# Homo sapiens KAT6B (Histone acetyltransferase KAT6B)

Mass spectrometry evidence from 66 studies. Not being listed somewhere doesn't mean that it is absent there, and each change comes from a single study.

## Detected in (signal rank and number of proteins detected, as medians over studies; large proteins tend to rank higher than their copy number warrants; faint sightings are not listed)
  D283 Med cells; #2200 of 9600 (1 study)
  CD4+ T cells; #2700 of 7700 (2 studies, 1500 to 3900)
  TT cells; #3000 of 8100 (1 study)
  colon organoids; #2800 of 6800 (1 study)
  embryoid bodies; #3400 of 9500 (1 study)
  brain microvascular endothelial cells; #2400 of 4100 (1 study)
  COR-L24 cells; #3500 of 8500 (1 study)
  hCMEC/D3 cells; #2200 of 3200 (1 study)
  MAST109 cells; #4000 of 8700 (1 study)
  K562 cells; #4000 of 8300 (2 studies, 3800 to 4300)
  induced pluripotent stem cells; #4200 of 8700 (2 studies, 3600 to 4800)
  OVCAR-3 cells; #3900 of 7300 (1 study)
  OV231 cells; #3900 of 7200 (1 study)
  RC-K8 cells; #4100 of 7800 (1 study)
  KCNR cells; #4400 of 8700 (1 study)
  Mast97 cells; #4400 of 8700 (1 study)
  fibroblasts; #4100 of 7500 (2 studies, 3200 to 5000)
  trophectoderm-like cells; #4500 of 8600 (1 study)
  OCI-Ly1 cells; #4300 of 7900 (1 study)
  Jurkat cells; #4500 of 7700 (1 study)
  melanoma cells; #4400 of 7400 (1 study)
  KYSE-270 cells; #4700 of 8300 (1 study)
  RKO cells; #4500 of 7400 (1 study)
  LNCaP AI cells; #4300 of 6700 (1 study)
  SH-SY5Y cells; #5000 of 8600 (6 studies, 320 to 6400)
  KBM-7 cells; #4800 of 7500 (1 study)
  U-87 MG cells; #4800 of 7400 (1 study)
  HEK293 cells; #5000 of 8200 (5 studies, 4000 to 7200)
  NCI-H660 cells; #5500 of 9500 (1 study)
  PC-3 cells; #5100 of 8300 (2 studies, 5000 to 5200)
  TEX cells; #4700 of 6800 (1 study)
  OV81.2 cells; #5000 of 7200 (1 study)
  fibroblasts (Homo sapiens with Murine respirovirus); #5100 of 7300 (1 study)
  iPSC-derived cardiomyocytes; #6400 of 11000 (1 study)
  Flp-In T-REx 293 cells; #5700 of 8300 (1 study)
  A549 cells (Homo sapiens with Influenza A virus); #5900 of 8600 (1 study)

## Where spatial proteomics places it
  nucleus; NCI-H1568 cells, NCI-H1975 cells, NCI-H2009 cells, HEK293 cells
  nucleus, including nucleolus; HCC827 cells, MCF7 cells, U251 cells

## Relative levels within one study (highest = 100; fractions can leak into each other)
  MCF7 cells 100, SK-BR-3 cells 84, LCC2 cells 72, HCC1569 cells 69, down to HCC1954 cells 52
  MCF7 cells 100, HCC1419 cells 79, CAL-51 cells 65, HCC1143 cells 60, down to SUM149PT cells 45
  MDA-MB-453 cells 100, HCC2157 cells 98, SUM185PE cells 93, HCC1599 cells 62, down to MDA-MB-231 cells 48
  NALM-16 cells 100, P30-OHKUBO cells 82, 380 cells 70, COG-LL-319h cells 70, down to TALL-104 cells 13
  TT cells 100, COR-L24 cells 63, KYSE-270 cells 29
  fractions of neural stem cells: cytosol 100, whole 98, nucleus 23
  MCF-12F cells mitochondria 100, T47D cells mitochondria 5, MDA-MB-231 cells mitochondria 3

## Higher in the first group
  human HEK293T cells | chronic heat stress 39 °C for 1 day vs 37 °C, wild type | 1.9× (n=3)
  human HFFF-TERT fibroblasts | MG132 (from 2 h after infection) vs no MG132, in vaccinia virus infection at 12 h | 1.3× (n=3)
  human iPSC-derived cells carrying doxycycline-inducible NGN2, cultured feeder-free | day 7 of neuronal induction vs undifferentiated iPSCs | 1.6× (n=3)
  human iPSC-derived cells carrying doxycycline-inducible NGN2, cultured feeder-free | day 14 of neuronal induction vs undifferentiated iPSCs | 2.3× (n=3)
  human KOLF2.1J iPSCs differentiated into neurons in culture | day 7 of neuronal differentiation vs undifferentiated iPSCs | 2.4× (n=5)
  human KOLF2.1J iPSCs differentiated into neurons in culture | day 10 of neuronal differentiation vs undifferentiated iPSCs | 1.6× (n=5)
  human NB1 neuroblastoma cells | ALKAL2 with lorlatinib vs ALKAL2 alone, 24 h | 1.6× (n=2)
  human OCI-Ly7 diffuse large B cell lymphoma cells | EZH2 inhibitor vs DMSO | 1.6× (n=4)
  human SU-DHL-6 diffuse large B cell lymphoma cells | DOT1L inhibitor plus EZH2 inhibitor vs DMSO | 1.5× (n=4)

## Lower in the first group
  primary B cells isolated from human peripheral blood and cultured | EBV infection (4 days) vs uninfected | 1.5× (n=3)
  primary B cells isolated from human peripheral blood and cultured | EBV infection (7 days) vs uninfected | 1.4× (n=3)
  primary B cells isolated from human peripheral blood and cultured | EBV infection (14 days) vs uninfected | 1.3× (n=3)
  embryoid bodies differentiated from human HS980 embryonic stem cells vs human HS980 embryonic stem cells | embryoid body differentiation vs undifferentiated stem cells | 1.7× (n=3)
  human HEK293 wild-type cells | hypoxia (1% O2, 1 week) vs normoxia (21% O2) | 1.6× (n=3)
  human HEK293T cells | MG132 vs DMSO in cysteine-free medium | 1.5× (n=4)
  human Huh7 hepatoma cells | 10 mM FAC with copper vs untreated | 1.6× (n=4)
  human iPSC-derived endothelial cells vs human induced pluripotent stem cells | iPSC-derived endothelial cells (day 21) vs undifferentiated iPSCs | quantified only in iPSC (n=3)
  human MCF7 breast cancer cells | long-term estrogen-deprived (LTED) vs parental, both serum-starved and unstimulated | 2.7× (n=3)
  human MDA-MB-231 breast cancer cells | WEHI-092 (6 h) vs DMSO | quantified only in control 6 h (n=5)
  human PANC-1 pancreatic cancer cells | RMC-7977 (168 h) vs DMSO | 1.6× (n=3)
  human SH-SY5Y neuroblastoma cells | differentiation for 10 days vs undifferentiated, wild type | 2.3× (n=3)

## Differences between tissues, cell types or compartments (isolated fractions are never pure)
  Homo sapiens CD4+ T cells | nucleus vs cytosol, resting cells | 3.8× higher (n=3)
  human neural stem cells | nucleus vs whole cell input | 3.4× lower (n=4)
  human neural stem cells | nucleus vs cytosol | 3.9× lower (n=4)

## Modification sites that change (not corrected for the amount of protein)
  K1199 acetylation (Q8WYB5): human JJN3 multiple myeloma cells | KANSL2 knockout vs wild type | 1.5× higher (n=4)
  S1035 phosphorylation (Q8WYB5): human pluripotent stem cells differentiating into cerebral organoids | 8 days vs 0 min of differentiation | 1.6× lower (n=4)
  S1048 phosphorylation (Q8WYB5): human RPE-1 retinal pigment epithelial cells | kinase-dead DYRK1A(K188R)-SFB vs wild-type DYRK1A-SFB overexpression | 1.9× higher (n=4)
  S1303 phosphorylation (Q8WYB5): human NCI-H358 lung cancer cells | MRTX1257 (24 h) vs DMSO | 1.3× higher (n=4)
  S1303 phosphorylation (Q8WYB5): human MIA PaCa-2 pancreatic cancer cells | MRTX1257 (24 h) vs DMSO | 1.3× higher (n=4)
  S1303 phosphorylation (Q8WYB5): human PANC-1 pancreatic carcinoma cells | vvDD-IL2 vaccinia virus infection vs mock | 1.4× lower (n=4)
  S355 phosphorylation (Q8WYB5): human cardiac myocytes (HCM) in culture | 10% serum (10 min) vs untreated | 4× higher (n=4)
  S355 phosphorylation (Q8WYB5): human HaCaT cells | 10% serum (10 min) vs untreated | 46× higher (n=4)
  S355 phosphorylation (Q8WYB5): human HepG2 cells | 10% serum (10 min) vs untreated | 22× higher (n=4)
  S355 phosphorylation (Q8WYB5): human ML-1 cells | 10% serum (10 min) vs untreated | 4.9× higher (n=4)
  S445 phosphorylation (Q8WYB5): human BT-474 cells | 10% serum (10 min) vs untreated | 44× lower (n=4)
  S445 phosphorylation (Q8WYB5): human DLD-1 cells | 10% serum (10 min) vs untreated | 3× lower (n=4)
  S445 phosphorylation (Q8WYB5): human HepG2 cells | 10% serum (10 min) vs untreated | 4.8× lower (n=4)
  S889 phosphorylation (Q8WYB5): human ML-1 cells | 10% serum (10 min) vs untreated | 2.2× higher (n=4)
  T1275 phosphorylation (Q8WYB5): human pancreatic ductal adenocarcinoma cells | copanlisib (24 h) vs vehicle control (24 h) | 1.9× higher (n=3)
  T1275 phosphorylation (Q8WYB5): human pancreatic ductal adenocarcinoma cells | copanlisib plus subasumstat (24 h) vs vehicle control (24 h) | 1.8× higher (n=3)
  T367 phosphorylation (Q8WYB5): human BL-2 Burkitt lymphoma cells | 30 min anti-IgM stimulation vs unstimulated, both with DMSO solvent | 1.5× lower (n=2)